== TAN1, tRNA acetyltransferase TAN1, Saccharomyces cerevisiae ==

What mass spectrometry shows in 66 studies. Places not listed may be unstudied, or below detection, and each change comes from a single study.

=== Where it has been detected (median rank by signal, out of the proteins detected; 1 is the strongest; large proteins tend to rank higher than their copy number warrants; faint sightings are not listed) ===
• cultured cells	rank 1300 of 3400 (60 studies, middle half 1100 to 1700)
• meiotic cells	rank 1500 of 2600 (1 study)
• colonies	rank 1700 of 2500 (1 study)

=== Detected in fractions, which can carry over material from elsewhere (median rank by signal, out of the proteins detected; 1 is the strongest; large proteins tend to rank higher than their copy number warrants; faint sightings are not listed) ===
• cultured cells, ER membranes, Rtn1 immunoisolation	rank 460 of 1600 (1 study)

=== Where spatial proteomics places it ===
• nucleus	yeast cells

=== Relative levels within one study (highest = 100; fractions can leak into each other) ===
• fractions of cultured cells: ER membranes, Rtn1 immunoisolation 100, whole 66, carbonate-washed membranes 25, crude membranes 18
• fractions of cultured cells: cytosol 100, 3,000 g pellet 26, 1,000 g pellet 25, 24,000 g pellet 25, down to 6,000 g pellet 19

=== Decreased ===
• chromatin fraction of alpha-factor G1-arrested Saccharomyces cerevisiae cells | Zeocin vs untreated, in wild-type cells | 1.4x (n=3)

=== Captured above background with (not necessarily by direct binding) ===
• anti-FLAG pull-downs from Saccharomyces cerevisiae cells | FLAG-tagged Jlp2 pull-down vs HA-tagged Jlp2 control | 6.1x (n=4)

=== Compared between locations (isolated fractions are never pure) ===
• high-speed sedimentation fractions of cross-linked lysate of Saccharomyces cerevisiae cells expressing Myc-tagged Tpk3 | pellet vs supernatant fraction, unstressed | 2.8x higher (n=3)
• Saccharomyces cerevisiae cells expressing Elo3 bait grown in SCD complete medium | Elo3-isolated ER membranes vs whole cell lysate | 4.3x lower (n=3)
• Saccharomyces cerevisiae cells expressing Rtn1 bait grown in SCD complete medium | Rtn1-isolated ER membranes vs whole cell lysate | 4.1x lower (n=3)

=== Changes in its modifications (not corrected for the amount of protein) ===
• T98 phosphorylation (P53072): Saccharomyces cerevisiae BY4741 cells | starvation vs exponential growth | 3.3x higher (n=2)